Protein abundance in human TOV-112D ovarian cancer cells under vehicle control (1 to 231 of 8813)

TOV-112D is a human ovarian cancer cell line derived from an endometrioid adenocarcinoma. These cells were exposed to transfection reagent and then to the solvent DMSO for 24 hours, so they serve as the untreated baseline for a camptothecin experiment. Whole-cell protein was digested and measured by label-free data-independent acquisition mass spectrometry.

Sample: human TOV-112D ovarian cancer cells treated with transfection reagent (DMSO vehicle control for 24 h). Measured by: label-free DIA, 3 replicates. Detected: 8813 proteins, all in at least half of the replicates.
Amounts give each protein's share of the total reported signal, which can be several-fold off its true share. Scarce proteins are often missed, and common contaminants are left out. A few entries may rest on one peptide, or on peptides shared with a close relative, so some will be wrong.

VIM (Vimentin) [P08670]: 36000 ppm; H4C1 (Histone H4) [P62805]: 23000 ppm; ACTG1 (Actin, cytoplasmic 2) [P63261]: 16000 ppm; H2BC12/H2BC12L/H2BC5/… (Histone H2B type 1-K) [O60814]: 13000 ppm; HSP90AA1 (Heat shock protein HSP 90-alpha) [P07900]: 13000 ppm; GAPDH (Glyceraldehyde-3-phosphate dehydrogenase) [P04406]: 13000 ppm; HSP90AB1 (Heat shock protein HSP 90-beta) [P08238]: 12000 ppm; TUBA1C (Tubulin alpha-1C chain) [Q9BQE3]: 12000 ppm; HSPA8 (Heat shock cognate 71 kDa protein) [P11142]: 10000 ppm; H1-4 (Histone H1.4) [P10412]: 9700 ppm; RPS27A (Ubiquitin-ribosomal protein eS31 fusion protein) [P62979]: 9400 ppm; TUBB (Tubulin beta chain) [P07437]: 7900 ppm; HSP90B1 (Endoplasmin) [P14625]: 6500 ppm; PKM (Pyruvate kinase PKM) [P14618]: 6300 ppm; EEF1A1/EEF1A1P5 (Elongation factor 1-alpha 1) [P68104]: 5800 ppm; PFN1 (Profilin-1) [P07737]: 5100 ppm; C1QBP (Complement component 1 Q subcomponent-binding protein, mitochondrial) [Q07021]: 5000 ppm; CAPN1 (Calpain-1 catalytic subunit) [P07384]: 4800 ppm; PPIA (Peptidyl-prolyl cis-trans isomerase A) [P62937]: 4200 ppm; HNRNPA1 (Heterogeneous nuclear ribonucleoprotein A1) [P09651]: 4200 ppm; ANXA1 (Annexin A1) [P04083]: 4100 ppm; NCL (Nucleolin) [P19338]: 4000 ppm; HSPE1 (10 kDa heat shock protein, mitochondrial) [P61604]: 3800 ppm; LDHB (L-lactate dehydrogenase B chain) [P07195]: 3700 ppm; HNRNPK (Heterogeneous nuclear ribonucleoprotein K) [P61978]: 3700 ppm; EIF4A1 (Eukaryotic initiation factor 4A-I) [P60842]: 3700 ppm; NME1 (Nucleoside diphosphate kinase A) [P15531]: 3700 ppm; LDHA (L-lactate dehydrogenase A chain) [P00338]: 3600 ppm.
RPL4 (Large ribosomal subunit protein uL4) [P36578]: 3600 ppm; HSPD1 (60 kDa heat shock protein, mitochondrial) [P10809]: 3500 ppm; ENO1 (Alpha-enolase) [P06733]: 3500 ppm; CFL1 (Cofilin-1) [P23528]: 3300 ppm; EEF2 (Elongation factor 2) [P13639]: 3200 ppm; MARCKS (Myristoylated alanine-rich C-kinase substrate) [P29966]: 3200 ppm; PGK1 (Phosphoglycerate kinase 1) [P00558]: 3100 ppm; EEF1G (Elongation factor 1-gamma) [P26641]: 3100 ppm; RPS3 (Small ribosomal subunit protein uS3) [P23396]: 3100 ppm; RPL6 (Large ribosomal subunit protein eL6) [Q02878]: 3100 ppm; HNRNPA2B1 (Heterogeneous nuclear ribonucleoproteins A2/B1) [P22626]: 3000 ppm; TPM4 (Tropomyosin alpha-4 chain) [P67936]: 2900 ppm; RPS28 (Small ribosomal subunit protein eS28) [P62857]: 2800 ppm; H2BC11/H2BC17/H2BC3/… (Histone H2B type 1-J) [P06899]: 2800 ppm; MDH2 (Malate dehydrogenase, mitochondrial) [P40926]: 2800 ppm; RPSA (Small ribosomal subunit protein uS2) [P08865]: 2700 ppm; TUBB4A (Tubulin beta-4A chain) [P04350]: 2600 ppm; RPLP1 (Large ribosomal subunit protein P1) [P05386]: 2600 ppm; TUBA4A (Tubulin alpha-4A chain) [P68366]: 2400 ppm; H2AX (Histone H2AX) [P16104]: 2400 ppm; RPL7 (Large ribosomal subunit protein uL30) [P18124]: 2300 ppm; RAN (GTP-binding nuclear protein Ran) [P62826]: 2300 ppm; TPI1 (Triosephosphate isomerase) [P60174]: 2300 ppm; PHB1 (Prohibitin 1) [P35232]: 2200 ppm; DLST (Dihydrolipoyllysine-residue succinyltransferase component of 2-oxoglutarate dehydrogenase complex, mitochondrial) [P36957]: 2200 ppm; RPL23A (Large ribosomal subunit protein uL23) [P62750]: 2200 ppm; RPS7 (Small ribosomal subunit protein eS7) [P62081]: 2200 ppm; TUBB3 (Tubulin beta-3 chain) [Q13509]: 2200 ppm.
ATP5F1A (ATP synthase F(1) complex subunit alpha, mitochondrial) [P25705]: 2100 ppm; PHB2 (Prohibitin-2) [Q99623]: 2100 ppm; RPS6 (Small ribosomal subunit protein eS6) [P62753]: 2100 ppm; PCBP1 (Poly(rC)-binding protein 1) [Q15365]: 2100 ppm; SLC25A3 (Solute carrier family 25 member 3) [Q00325]: 2100 ppm; RPS8 (Small ribosomal subunit protein eS8) [P62241]: 2000 ppm; RPS14 (Small ribosomal subunit protein uS11) [P62263]: 2000 ppm; CALR (Calreticulin) [P27797]: 2000 ppm; PDIA3 (Protein disulfide-isomerase A3) [P30101]: 2000 ppm; PRDX1 (Peroxiredoxin-1) [Q06830]: 2000 ppm; RPS25 (Small ribosomal subunit protein eS25) [P62851]: 2000 ppm; ALDOA (Fructose-bisphosphate aldolase A) [P04075]: 1900 ppm; ATP5F1B (ATP synthase F(1) complex subunit beta, mitochondrial) [P06576]: 1900 ppm; RPS10 (Small ribosomal subunit protein eS10) [P46783]: 1900 ppm; HSPA9 (Stress-70 protein, mitochondrial) [P38646]: 1900 ppm; RAB1B (Ras-related protein Rab-1B) [Q9H0U4]: 1800 ppm; HSPA5 (Endoplasmic reticulum chaperone BiP) [P11021]: 1800 ppm; FASN (Fatty acid synthase) [P49327]: 1800 ppm; YWHAE (14-3-3 protein epsilon) [P62258]: 1800 ppm; CCT8 (T-complex protein 1 subunit theta) [P50990]: 1700 ppm; RPS19 (Small ribosomal subunit protein eS19) [P39019]: 1700 ppm; RPL27A (Large ribosomal subunit protein uL15) [P46776]: 1700 ppm; HNRNPC (Heterogeneous nuclear ribonucleoproteins C1/C2) [P07910]: 1700 ppm; RPS13 (Small ribosomal subunit protein uS15) [P62277]: 1700 ppm; RPL22 (Large ribosomal subunit protein eL22) [P35268]: 1700 ppm; YWHAZ (14-3-3 protein zeta/delta) [P63104]: 1700 ppm; UGP2 (UTP--glucose-1-phosphate uridylyltransferase) [Q16851]: 1700 ppm; LRRC59 (Leucine-rich repeat-containing protein 59) [Q96AG4]: 1600 ppm.
PCBP2 (Poly(rC)-binding protein 2) [Q15366]: 1600 ppm; JAG1 (Protein jagged-1) [P78504]: 1600 ppm; RPL9 (Large ribosomal subunit protein uL6) [P32969]: 1600 ppm; ITGB1 (Integrin beta-1) [P05556]: 1600 ppm; SLC25A5 (ADP/ATP translocase 2) [P05141]: 1600 ppm; RPL18 (Large ribosomal subunit protein eL18) [Q07020]: 1500 ppm; EEF1D (Elongation factor 1-delta) [P29692]: 1500 ppm; PDIA6 (Protein disulfide-isomerase A6) [Q15084]: 1500 ppm; HNRNPD (Heterogeneous nuclear ribonucleoprotein D0) [Q14103]: 1500 ppm; HNRNPU (Heterogeneous nuclear ribonucleoprotein U) [Q00839]: 1500 ppm; SOD1 (Superoxide dismutase [Cu-Zn]) [P00441]: 1500 ppm; RPLP2 (Large ribosomal subunit protein P2) [P05387]: 1500 ppm; VCP (Transitional endoplasmic reticulum ATPase) [P55072]: 1500 ppm; NONO (Non-POU domain-containing octamer-binding protein) [Q15233]: 1500 ppm; TXN (Thioredoxin) [P10599]: 1400 ppm; P4HB (Protein disulfide-isomerase) [P07237]: 1400 ppm; RACK1 (Small ribosomal subunit protein RACK1) [P63244]: 1400 ppm; PGAM1 (Phosphoglycerate mutase 1) [P18669]: 1400 ppm; RPL17 (Large ribosomal subunit protein uL22) [P18621]: 1400 ppm; ANXA2 (Annexin A2) [P07355]: 1300 ppm; RPLP0 (Large ribosomal subunit protein uL10) [P05388]: 1300 ppm; SYNCRIP (Heterogeneous nuclear ribonucleoprotein Q) [O60506]: 1300 ppm; RPS16 (Small ribosomal subunit protein uS9) [P62249]: 1300 ppm; ATIC (Bifunctional purine biosynthesis protein ATIC) [P31939]: 1300 ppm; NAP1L1 (Nucleosome assembly protein 1-like 1) [P55209]: 1300 ppm; CCT3 (T-complex protein 1 subunit gamma) [P49368]: 1300 ppm; GDI2 (Rab GDP dissociation inhibitor beta) [P50395]: 1300 ppm; PPIB (Peptidyl-prolyl cis-trans isomerase B) [P23284]: 1300 ppm.
FUS (RNA-binding protein FUS) [P35637]: 1300 ppm; RPS2 (Small ribosomal subunit protein uS5) [P15880]: 1300 ppm; HNRNPA3 (Heterogeneous nuclear ribonucleoprotein A3) [P51991]: 1300 ppm; RPS18 (Small ribosomal subunit protein uS13) [P62269]: 1300 ppm; RPL11 (Large ribosomal subunit protein uL5) [P62913]: 1300 ppm; PABPC1 (Polyadenylate-binding protein 1) [P11940]: 1200 ppm; ILF2 (Interleukin enhancer-binding factor 2) [Q12905]: 1200 ppm; LRPPRC (Leucine-rich PPR motif-containing protein, mitochondrial) [P42704]: 1200 ppm; RPS23 (Small ribosomal subunit protein uS12) [P62266]: 1200 ppm; RPS11 (Small ribosomal subunit protein uS17) [P62280]: 1200 ppm; SRSF1 (Serine/arginine-rich splicing factor 1) [Q07955]: 1200 ppm; MSN (Moesin) [P26038]: 1200 ppm; RPS21 (Small ribosomal subunit protein eS21) [P63220]: 1200 ppm; DHX9 (ATP-dependent RNA helicase A) [Q08211]: 1200 ppm; RPL31 (Large ribosomal subunit protein eL31) [P62899]: 1200 ppm; RPL15 (Large ribosomal subunit protein eL15) [P61313]: 1200 ppm; HNRNPDL (Heterogeneous nuclear ribonucleoprotein D-like) [O14979]: 1200 ppm; PRDX3 (Thioredoxin-dependent peroxide reductase, mitochondrial) [P30048]: 1200 ppm; YWHAB (14-3-3 protein beta/alpha) [P31946]: 1200 ppm; RBMX (RNA-binding motif protein, X chromosome) [P38159]: 1100 ppm; FHL1 (Four and a half LIM domains protein 1) [Q13642]: 1100 ppm; ILF3 (Interleukin enhancer-binding factor 3) [Q12906]: 1100 ppm; RPS15A (Small ribosomal subunit protein uS8) [P62244]: 1100 ppm; PRDX6 (Peroxiredoxin-6) [P30041]: 1100 ppm; NME2 (Nucleoside diphosphate kinase B) [P22392]: 1100 ppm; SYNE1 (Nesprin-1) [Q8NF91]: 1100 ppm; NACA (Nascent polypeptide-associated complex subunit alpha, muscle-specific form) [E9PAV3]: 1100 ppm; RPL7A (Large ribosomal subunit protein eL8) [P62424]: 1100 ppm.
EEF1B2 (Elongation factor 1-beta) [P24534]: 1100 ppm; MATR3 (Matrin-3) [P43243]: 1100 ppm; DDX17 (Probable ATP-dependent RNA helicase DDX17) [Q92841]: 1100 ppm; RPL32 (Large ribosomal subunit protein eL32) [P62910]: 1100 ppm; AHCY (Adenosylhomocysteinase) [P23526]: 1000 ppm; RPS3A (Small ribosomal subunit protein eS1) [P61247]: 1000 ppm; SNRPE (Small nuclear ribonucleoprotein E) [P62304]: 1000 ppm; PLS3 (Plastin-3) [P13797]: 1000 ppm; CCT4 (T-complex protein 1 subunit delta) [P50991]: 1000 ppm; RPL13A (Large ribosomal subunit protein uL13) [P40429]: 1000 ppm; YBX1 (Y-box-binding protein 1) [P67809]: 1000 ppm; H2AZ1/H2AZ2 (Histone H2A.Z) [P0C0S5]: 1000 ppm; SSB (Lupus La protein) [P05455]: 970 ppm; SLC25A6 (ADP/ATP translocase 3) [P12236]: 960 ppm; RPS26 (Small ribosomal subunit protein eS26) [P62854]: 950 ppm; KHDRBS1 (KH domain-containing, RNA-binding, signal transduction-associated protein 1) [Q07666]: 930 ppm; RPL12 (Large ribosomal subunit protein uL11) [P30050]: 930 ppm; PTMS (Parathymosin) [P20962]: 930 ppm; XRCC6 (X-ray repair cross-complementing protein 6) [P12956]: 930 ppm; NPC2 (NPC intracellular cholesterol transporter 2) [P61916]: 930 ppm; FAU (Ubiquitin-like FUBI-ribosomal protein eS30 fusion protein) [P62861]: 920 ppm; STIP1 (Stress-induced-phosphoprotein 1) [P31948]: 920 ppm; UBA1 (Ubiquitin-like modifier-activating enzyme 1) [P22314]: 920 ppm; HNRNPR (Heterogeneous nuclear ribonucleoprotein R) [O43390]: 920 ppm; GLO1 (Lactoylglutathione lyase) [Q04760]: 910 ppm; ARF1 (ADP-ribosylation factor 1) [P84077]: 910 ppm; ANP32B (Acidic leucine-rich nuclear phosphoprotein 32 family member B) [Q92688]: 900 ppm; CCT6A (T-complex protein 1 subunit zeta) [P40227]: 890 ppm.
CUTA (Protein CutA) [O60888]: 880 ppm; DDX39B (Spliceosome RNA helicase DDX39B) [Q13838]: 870 ppm; SLC3A2 (Amino acid transporter heavy chain SLC3A2) [P08195]: 870 ppm; NPM1 (Nucleophosmin) [P06748]: 870 ppm; CCT2 (T-complex protein 1 subunit beta) [P78371]: 870 ppm; RPL18A (Large ribosomal subunit protein eL20) [Q02543]: 860 ppm; RAB11B (Ras-related protein Rab-11B) [Q15907]: 860 ppm; HSPA2 (Heat shock-related 70 kDa protein 2) [P54652]: 860 ppm; VDAC2 (Non-selective voltage-gated ion channel VDAC2) [P45880]: 860 ppm; UCHL1 (Ubiquitin carboxyl-terminal hydrolase isozyme L1) [P09936]: 860 ppm; MDH1 (Malate dehydrogenase, cytoplasmic) [P40925]: 850 ppm; RPS5 (Small ribosomal subunit protein uS7) [P46782]: 850 ppm; TUBB4B (Tubulin beta-4B chain) [P68371]: 850 ppm; RPL13 (Large ribosomal subunit protein eL13) [P26373]: 840 ppm; COX5B (Cytochrome c oxidase subunit 5B, mitochondrial) [P10606]: 840 ppm; RPS24 (Small ribosomal subunit protein eS24) [P62847]: 840 ppm; RPL30 (Large ribosomal subunit protein eL30) [P62888]: 830 ppm; EIF5A (Eukaryotic translation initiation factor 5A-1) [P63241]: 830 ppm; TCP1 (T-complex protein 1 subunit alpha) [P17987]: 830 ppm; CSTB (Cystatin-B) [P04080]: 830 ppm; RPL27 (Large ribosomal subunit protein eL27) [P61353]: 830 ppm; APEX1 (DNA repair nuclease/redox regulator APEX1) [P27695]: 830 ppm; SNRPD2 (Small nuclear ribonucleoprotein Sm D2) [P62316]: 820 ppm; XRCC5 (X-ray repair cross-complementing protein 5) [P13010]: 820 ppm; MIF (Macrophage migration inhibitory factor) [P14174]: 820 ppm; RPL14 (Large ribosomal subunit protein eL14) [P50914]: 810 ppm; PTBP1 (Polypyrimidine tract-binding protein 1) [P26599]: 810 ppm; GSTP1 (Glutathione S-transferase P) [P09211]: 810 ppm.
AHSA1 (Activator of 90 kDa heat shock protein ATPase homolog 1) [O95433]: 800 ppm; JPT1 (Jupiter microtubule associated homolog 1) [Q9UK76]: 800 ppm; MTHFD1 (C-1-tetrahydrofolate synthase, cytoplasmic) [P11586]: 790 ppm; SUMO3/SUMO2/SUMO4 (Small ubiquitin-related modifier 3) [P55854]: 780 ppm; H1-5 (Histone H1.5) [P16401]: 780 ppm; HSPA1L (Heat shock 70 kDa protein 1-like) [P34931]: 780 ppm; RPS12 (Small ribosomal subunit protein eS12) [P25398]: 770 ppm; SET (Protein SET) [Q01105]: 770 ppm; RPL24 (Large ribosomal subunit protein eL24) [P83731]: 760 ppm; HNRNPH1 (Heterogeneous nuclear ribonucleoprotein H) [P31943]: 760 ppm; HNRNPM (Heterogeneous nuclear ribonucleoprotein M) [P52272]: 760 ppm; KPNB1 (Importin subunit beta-1) [Q14974]: 760 ppm; SUB1 (Activated RNA polymerase II transcriptional coactivator p15) [P53999]: 750 ppm; CYB5B (Cytochrome b5 type B) [O43169]: 750 ppm; RPL8 (Large ribosomal subunit protein uL2) [P62917]: 740 ppm; RPS4X (Small ribosomal subunit protein eS4, X isoform) [P62701]: 740 ppm; VDAC3 (Non-selective voltage-gated ion channel VDAC3) [Q9Y277]: 740 ppm; TMPO (Lamina-associated polypeptide 2, isoform alpha) [P42166]: 740 ppm; SERBP1 (SERPINE1 mRNA-binding protein 1) [Q8NC51]: 720 ppm; CLTC (Clathrin heavy chain 1) [Q00610]: 710 ppm; TUFM (Elongation factor Tu, mitochondrial) [P49411]: 710 ppm; H3-7 (Histone H3-7) [Q5TEC6]: 700 ppm; SRP14 (Signal recognition particle 14 kDa protein) [P37108]: 690 ppm; SRSF3 (Serine/arginine-rich splicing factor 3) [P84103]: 690 ppm; CS (Citrate synthase, mitochondrial) [O75390]: 690 ppm; VDAC1 (Non-selective voltage-gated ion channel VDAC1) [P21796]: 680 ppm; ATP5MG (ATP synthase F(0) complex subunit g, mitochondrial) [O75964]: 680 ppm; DDX5 (Probable ATP-dependent RNA helicase DDX5) [P17844]: 680 ppm.
SFPQ (Splicing factor, proline- and glutamine-rich) [P23246]: 680 ppm; ATP5PD (ATP synthase peripheral stalk subunit d, mitochondrial) [O75947]: 670 ppm; LMNB1 (Lamin-B1) [P20700]: 670 ppm; CCT5 (T-complex protein 1 subunit epsilon) [P48643]: 670 ppm; TPD52L1 (Tumor protein D53) [Q16890]: 660 ppm; RPL10 (Large ribosomal subunit protein uL16) [P27635]: 660 ppm; PEBP1 (Phosphatidylethanolamine-binding protein 1) [P30086]: 660 ppm.

The most abundant proteins are the usual workhorses of a proliferating cultured cell: vimentin, histones, translation elongation factors, cytoplasmic actin and tubulins, HSP90 and HSC70 chaperones and glycolytic enzymes such as GAPDH, PKM and enolase. Vimentin ranking first fits a line with mesenchymal features.